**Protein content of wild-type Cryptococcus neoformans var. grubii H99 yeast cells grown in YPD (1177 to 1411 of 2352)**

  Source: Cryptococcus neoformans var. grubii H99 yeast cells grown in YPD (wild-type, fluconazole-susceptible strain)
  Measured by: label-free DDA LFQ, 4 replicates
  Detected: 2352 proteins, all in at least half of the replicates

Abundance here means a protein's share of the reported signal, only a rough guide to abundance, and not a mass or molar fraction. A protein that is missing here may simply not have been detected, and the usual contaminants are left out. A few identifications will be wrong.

DNA-directed RNA polymerase I and III subunit RPAC2 (CNAG_03636): 62 ppm; Presequence translocated-associated motor subunit PAM17, mitochondrial (CNAG_07720): 62 ppm; Golgi phosphoprotein 3 (CNAG_04806): 62 ppm, seen in 3 of 4; Oxysterol-binding protein (CNAG_02139): 62 ppm; Solute carrier family 25 (Mitochondrial carnitine/acylcarnitine transporter), member 20/29 (CNAG_03386): 62 ppm; Probable acetate kinase (CNAG_06432): 62 ppm; Uncharacterized protein (CNAG_03360): 62 ppm; Uncharacterized protein (CNAG_02002): 62 ppm; UBX domain-containing protein (CNAG_02097): 62 ppm; Splicing factor 3B subunit 4 (CNAG_05164): 61 ppm, seen in 3 of 4; Pre-mRNA-processing factor 17 (CNAG_03349): 61 ppm; Translation initiation factor eIF-2B subunit epsilon (CNAG_00527): 61 ppm; Pre-mRNA-processing factor 6 (CNAG_00081): 61 ppm, seen in 3 of 4; Translocation protein SEC66 (CNAG_01647): 61 ppm; L51_S25_CI-B8 domain-containing protein (CNAG_02033): 61 ppm, seen in 3 of 4; Chitin synthase 3 (CHS3): 60 ppm; Mitochondrial pyruvate carrier (CNAG_00270): 60 ppm; KRR1 small subunit processome component (CNAG_01437): 60 ppm; Leukotriene A-4 hydrolase/aminopeptidase (CNAG_02076): 60 ppm; Carboxypeptidase D (CNAG_01416): 60 ppm; Large subunit ribosomal protein L11 (CNAG_03693): 60 ppm; Nucleolar GTP-binding protein 2 (NOG2): 59 ppm; Histone deacetylase complex subunit (CNAG_04679): 59 ppm; Translocation protein SEC72 (CNAG_01024): 59 ppm; Mannosyltransferase (CNAG_05881): 59 ppm, seen in 3 of 4; DNA damage-inducible protein 1 (CNAG_03039): 59 ppm, seen in 3 of 4.
Uncharacterized protein (CNAG_03178): 59 ppm; Solute carrier family 25 (Mitochondrial carnitine/acylcarnitine transporter), member 20/29 (CNAG_00499): 59 ppm; Signal recognition particle 54 kDa protein (CNAG_02174): 59 ppm, seen in 3 of 4; Mitochondrial protein (CNAG_04757): 58 ppm; Coiled-coil domain-containing protein 12 (CNAG_00761): 58 ppm; Ribosome assembly protein 1 (CNAG_00044): 58 ppm; Splicing factor 3A subunit 3 (CNAG_01549): 58 ppm; Thiamine_BP domain-containing protein (CNAG_06669): 57 ppm, seen in 3 of 4; Vesicle transport through interaction with t-SNAREs 1 (CNAG_03306): 57 ppm; Nefa_Nip30_N domain-containing protein (CNAG_06686): 57 ppm; Prefoldin subunit 2 (CNAG_00510): 57 ppm, seen in 3 of 4; Glucose-methanol-choline oxidoreductase (CNAG_05258): 57 ppm; U4/U6 small nuclear ribonucleoprotein PRP4 (CNAG_01439): 57 ppm; Aspartate-tRNA ligase (CNAG_01894): 57 ppm; UDP-glucose:glycoprotein glucosyltransferase (CNAG_03648): 57 ppm; Glucosidase (CNAG_00914): 57 ppm; Uncharacterized protein (CNAG_06565): 57 ppm, seen in 3 of 4; Pre-mRNA-splicing factor CLF1 (CLF1): 57 ppm, seen in 3 of 4; Autophagy-related protein 3 (CNAG_06892): 57 ppm; 37S ribosomal protein S24, mitochondrial (CNAG_01797): 57 ppm, seen in 3 of 4; ADF-H domain-containing protein (CNAG_06710): 56 ppm, seen in 3 of 4; Hydrolase (CNAG_03069): 56 ppm; Hydrolase (CNAG_02078): 56 ppm, seen in 3 of 4; DUF423-domain-containing protein (CNAG_01302): 56 ppm; Cytochrome c oxidase subunit 1 (COI): 56 ppm, seen in 3 of 4; Vps54 domain-containing protein (CNAG_08002): 56 ppm.
Stress-response A/B barrel domain-containing protein (CNAG_01822): 56 ppm; Pescadillo homolog (NOP7): 56 ppm; C2H2-type domain-containing protein (CNAG_03378): 55 ppm; Lon protease homolog, mitochondrial (PIM1): 55 ppm; Uncharacterized protein (CNAG_02080): 55 ppm; Cytoplasmic protein (CNAG_00673): 55 ppm; Ribosome biogenesis protein YTM1 (YTM1): 55 ppm; GTP-binding protein ryh1 (CNAG_06049): 55 ppm, seen in 3 of 4; RNA-binding protein 39 (CNAG_02130): 55 ppm; Small nuclear ribonucleoprotein Sm D3 (CNAG_04050): 55 ppm, seen in 3 of 4; SAP domain-containing protein (CNAG_04273): 55 ppm, seen in 3 of 4; 3-hydroxyacyl-CoA dehydrogenase (CNAG_04308): 54 ppm; CCR4-NOT transcription complex subunit 3 (CNAG_06635): 54 ppm; Transmembrane 9 superfamily member (CNAG_02472): 54 ppm, seen in 3 of 4; CX9C domain-containing protein (CNAG_06344): 54 ppm; SCYL protein kinase (CNAG_04191): 54 ppm; Pyridoxal phosphate phosphatase phospho2 (CNAG_04236): 54 ppm; Arginase (CNAG_03542): 54 ppm; Serine/threonine-protein phosphatase 2B catalytic subunit A1 (CNA1): 54 ppm; Oxysterol-binding protein (CNAG_04151): 53 ppm; Uncharacterized protein (CNAG_01789): 53 ppm; Homeobox protein cut-like (CNAG_04207): 53 ppm; Tubulin-specific chaperone A (CNAG_01110): 53 ppm; Capsular associated protein (CNAG_00746): 53 ppm; Uncharacterized protein (CNAG_05091): 53 ppm; C-22 sterol desaturase (CNAG_06644): 53 ppm, seen in 3 of 4.
Casein kinase II subunit beta (CNAG_03590): 53 ppm; Sarcosine oxidase (CNAG_05115): 53 ppm; Glucose oxidase (CNAG_06081): 53 ppm; ATP-binding cassette transporter (CNAG_07557): 53 ppm, seen in 3 of 4; ADF-H domain-containing protein (CNAG_05246): 53 ppm; Uncharacterized protein (CNAG_02416): 53 ppm; Serine/threonine-protein phosphatase 2A 56 kDa regulatory subunit (CNAG_05634): 53 ppm; Nicotinate phosphoribosyltransferase (CNAG_05120): 53 ppm; Nucleoporin family protein (CNAG_06550): 52 ppm; DNA-directed RNA polymerase I, II, and III subunit RPABC1 (CNAG_00793): 52 ppm, seen in 3 of 4; Class E vacuolar protein-sorting machinery protein HSE1, variant (CNAG_05882): 52 ppm; Copper metallothionein 1 (CMT1): 52 ppm; ATP-dependent RNA helicase DRS1 (CNAG_01140): 52 ppm; Endoplasmic oxidoreductin 1 (CNAG_03176): 52 ppm; Uncharacterized protein (CNAG_02145): 52 ppm; Uncharacterized protein (CNAG_01149): 52 ppm, seen in 3 of 4; Uncharacterized protein (CNAG_05463): 52 ppm; RRM domain-containing protein (CNAG_04340): 52 ppm; Splicing factor 3B subunit 2 (CNAG_03267): 52 ppm; C3H1-type domain-containing protein (CNAG_01970): 52 ppm, seen in 3 of 4; SYO1-like TPR repeats domain-containing protein (CNAG_05401): 52 ppm; Gluconokinase (CNAG_03048): 52 ppm; Translation initiation factor eIF-2B subunit delta (CNAG_03448): 51 ppm; Alpha 1,3-glucosidase (CNAG_04033): 51 ppm; Transcription elongation factor S-II (CNAG_07679): 51 ppm; Parafibromin (CNAG_02290): 51 ppm.
U6 snRNA-associated Sm-like protein LSm8 (LSM8): 51 ppm; Mitochondrial import receptor subunit TOM7 (CNAG_00307): 51 ppm; Protein SYM1 (CNAG_05060): 51 ppm; Cyclin-dependent kinases regulatory subunit (CNAG_05761): 51 ppm; RNA-binding protein with serine-rich domain 1 (CNAG_02995): 51 ppm; Uncharacterized protein (CNAG_07665): 51 ppm; Peptidyl-tRNA hydrolase (CNAG_04384): 50 ppm, seen in 3 of 4; Small subunit ribosomal protein S2 (CNAG_01345): 50 ppm; Phospholipid binding protein (CNAG_03319): 50 ppm; Prefoldin alpha subunit (CNAG_01899): 50 ppm; Enoyl reductase (CNAG_02372): 50 ppm; ATP_transf domain-containing protein (CNAG_05226): 50 ppm, seen in 3 of 4; Cell cycle control protein cwf19 (CNAG_01362): 50 ppm, seen in 2 of 4; Transcription elongation factor SPT6 (CNAG_03950): 50 ppm; SH3 domain-containing protein (CNAG_06399): 49 ppm, seen in 3 of 4; CHCH domain-containing protein (CNAG_04064): 49 ppm; Transcription factor IWS1 (CNAG_02956): 49 ppm; CK1/CK1/CK1-G protein kinase (CNAG_00556): 49 ppm, seen in 3 of 4; Biotin-[acetyl-CoA-carboxylase] ligase (CNAG_01565): 49 ppm; Nucleoporin SEH1 (CNAG_06772): 49 ppm, seen in 3 of 4; Aldehyde dehydrogenase (NAD ) (CNAG_05113): 49 ppm; RNA polymerase II transcription factor (CNAG_04460): 49 ppm; Signal recognition particle subunit SRP9 (CNAG_05798): 48 ppm; Solute carrier family 25 (Mitochondrial carnitine/acylcarnitine transporter), member 20/29 (CNAG_06502): 48 ppm; VHS domain-containing protein (CNAG_04265): 48 ppm, seen in 3 of 4; DNA-binding protein (CNAG_04530): 48 ppm.
Phosphatidylethanolamine N-methyltransferase (CNAG_03139): 48 ppm; Mob1 family protein (CNAG_04629): 48 ppm; Oxidoreductase (CNAG_00154): 48 ppm; Clathrin-coated vesicle protein (CNAG_06564): 48 ppm; Double-strand break repair protein (CNAG_02490): 48 ppm, seen in 2 of 4; Zn(2)-C6 fungal-type domain-containing protein (CNAG_04041): 48 ppm, seen in 3 of 4; DUF1752 domain-containing protein (CNAG_05768): 48 ppm; Splicing factor 3A subunit 2 (CNAG_01103): 48 ppm; Dihydrokaempferol 4-reductase (CNAG_02181): 47 ppm; Pre-mRNA-splicing factor ini1 (CNAG_05679): 47 ppm; NEDD8-activating enzyme E1 regulatory subunit (CNAG_06219): 47 ppm; Phospholipid-transporting ATPase (CNAG_06469): 47 ppm, seen in 3 of 4; Uncharacterized protein (CNAG_03873): 47 ppm, seen in 3 of 4; Prefoldin subunit 3 (CNAG_00987): 47 ppm; Syntaxin 5 (CNAG_04913): 47 ppm; Phosphoglycerate mutase (CNAG_04475): 47 ppm; Short-chain dehydrogenase (CNAG_04657): 46 ppm; Mitochondrial import inner membrane translocase subunit (CNAG_04287): 46 ppm, seen in 3 of 4; Uncharacterized protein (CNAG_06486): 46 ppm, seen in 3 of 4; Small nuclear ribonucleoprotein E (CNAG_04155): 46 ppm; Cytochrome c oxidase-assembly factor COX23, mitochondrial (CNAG_06414): 46 ppm; Peptidyl-prolyl cis-trans isomerase (CNAG_02492): 46 ppm; Rab family protein (CNAG_04771): 46 ppm, seen in 3 of 4; Coproporphyrinogen III oxidase (CNAG_02460): 46 ppm, seen in 2 of 4; Histone acetyltransferase type B catalytic subunit (CNAG_00561): 46 ppm; NAD(P)H-hydrate epimerase (CNAG_00920): 46 ppm, seen in 3 of 4.
Uracil-DNA glycosylase (UNG1): 46 ppm; Mitochondrial Rho GTPase (CNAG_06620): 46 ppm, seen in 3 of 4; Protein KTI12 (CNAG_01868): 45 ppm, seen in 3 of 4; DNA-directed RNA polymerase I and III subunit RPAC1 (CNAG_01179): 45 ppm; Polysaccharide synthase Cps1p (CNAG_04320): 45 ppm; PAP-associated domain-containing protein (CNAG_07410): 45 ppm; RING-type domain-containing protein (CNAG_02216): 45 ppm, seen in 3 of 4; Elongator complex protein 2 (CNAG_03940): 45 ppm; Golgi SNAP receptor complex member 1 (CNAG_03287): 45 ppm; Solute carrier family 25 (Mitochondrial S-adenosylmethionine transporter), member 26 (CNAG_03274): 45 ppm, seen in 3 of 4; NET1-associated nuclear protein 1 (U3 small nucleolar RNA-associated protein 17), variant (CNAG_03645): 45 ppm; Protein BCP1 (CNAG_03897): 45 ppm; Nucleoporin NDC1 (CNAG_01045): 45 ppm; GAMM1 protein (CNAG_06946): 45 ppm; Uncharacterized protein (CNAG_02550): 45 ppm; Cell wall chitin catabolism-related protein (CNAG_04321): 45 ppm; Uncharacterized protein (CNAG_05854): 45 ppm; Small subunit ribosomal protein S21 (CNAG_03441): 44 ppm, seen in 3 of 4; U6 snRNA-associated Sm-like protein LSm3 (LSM3): 44 ppm; Ribosome biogenesis protein MAK21 (CNAG_04365): 44 ppm, seen in 3 of 4; Nuclear protein (CNAG_02998): 44 ppm, seen in 3 of 4; SBDS family rRNA metabolism protein (CNAG_06881): 44 ppm, seen in 3 of 4; Uncharacterized protein (CNAG_01092): 44 ppm; NAK protein kinase (CNAG_03796): 44 ppm; Transcription elongation regulator 1 (CNAG_00151): 44 ppm; U4/U6 snRNA-associated-splicing factor PRP24 (CNAG_03888): 44 ppm.
YTH domain-containing protein (CNAG_07941): 44 ppm; Osomolarity two-component system, phosphorelay intermediate protein YPD1 (CNAG_06151): 44 ppm; COX assembly mitochondrial protein (CNAG_02952): 44 ppm; ATP-dependent helicase STH1/SNF2 (CNAG_01863): 44 ppm; Large ribosomal subunit protein bL21m (CNAG_05751): 44 ppm; Kynurenine 3-monooxygenase (BNA4): 44 ppm; Pre-mRNA branch site protein p14 (CNAG_04977): 44 ppm; Protein transporter SEC24 (CNAG_06093): 44 ppm; Methionine aminopeptidase (CNAG_03926): 44 ppm; DNA-directed RNA polymerase II subunit RPB4 (CNAG_01444): 44 ppm; Cytoplasmic protein (CNAG_06896): 44 ppm, seen in 3 of 4; Uncharacterized protein (CNAG_06864): 43 ppm; Polyketide_cyc domain-containing protein (CNAG_02394): 43 ppm; MICOS complex subunit MIC10 (CNAG_06437): 43 ppm; TPR_REGION domain-containing protein (CNAG_06406): 43 ppm; Uncharacterized protein (CNAG_06404): 43 ppm, seen in 3 of 4; ATPase (CNAG_05511): 43 ppm; F-actin-capping protein subunit beta (CNAG_03900): 43 ppm, seen in 3 of 4; DNA-directed RNA polymerase I subunit RPA34 (CNAG_07567): 43 ppm; Acetyltransferase (CNAG_04383): 43 ppm; NifU-like protein c (CNAG_03395): 43 ppm; UBA/TS-N domain-containing protein (CNAG_00426): 43 ppm, seen in 3 of 4; Mortality factor 4-like protein 1 (CNAG_05782): 42 ppm, seen in 3 of 4; Peptidylprolyl isomerase domain and WD-repeat protein 1 (CNAG_03681): 42 ppm; AP complex subunit beta (CNAG_03928): 42 ppm, seen in 3 of 4; Urease accessory protein 2 (URE2): 42 ppm.
D-arabinono-1,4-lactone oxidase (CNAG_06439): 42 ppm; Chaperone regulator (CNAG_05252): 42 ppm; Sec7 domain-containing protein (CNAG_07514): 42 ppm; Ubiquitin-conjugation factor E4 B (CNAG_05195): 42 ppm, seen in 3 of 4; Uncharacterized protein (CNAG_03337): 42 ppm, seen in 3 of 4; N2,N2-dimethylguanosine tRNA methyltransferase (CNAG_00086): 42 ppm; Cytoplasmic protein (CNAG_06059): 42 ppm; Thioredoxin (CNAG_02674): 41 ppm, seen in 3 of 4; Riboflavin synthase, alpha subunit (CNAG_03004): 41 ppm; Uncharacterized protein (CNAG_07310): 41 ppm; SWIB domain-containing protein (CNAG_03285): 41 ppm; Ribosomal RNA-processing protein 12 (CNAG_06277): 41 ppm; Pre-mRNA-splicing factor CWC22 (CNAG_07689): 41 ppm; Protein SYM1 (CNAG_00707): 41 ppm, seen in 3 of 4; Septum formation protein Maf (CNAG_05568): 41 ppm, seen in 3 of 4; Syntaxin 7 (CNAG_03651): 41 ppm, seen in 3 of 4; Beta-1,2-xylosyltransferase 1 (CNAG_05148): 41 ppm, seen in 3 of 4; Plasma membrane protein (CNAG_07625): 40 ppm; Small subunit ribosomal protein S10 (CNAG_04400): 40 ppm; WD repeat and SOF domain-containing protein 1 (CNAG_07956): 40 ppm; Mitochondrial import receptor subunit tom22 (CNAG_04844): 40 ppm, seen in 2 of 4; Heme oxygenase 2 (CNAG_05852): 40 ppm; Phosphatidylserine decarboxylase proenzyme 1, mitochondrial (PSD1): 40 ppm; Rho family protein (CNAG_02883): 40 ppm; Vacuolar protein-sorting protein BRO1 (CNAG_03372): 40 ppm; Lactamase (CNAG_03232): 40 ppm, seen in 3 of 4.
Ribosome biogenesis regulatory protein (CNAG_06273): 40 ppm.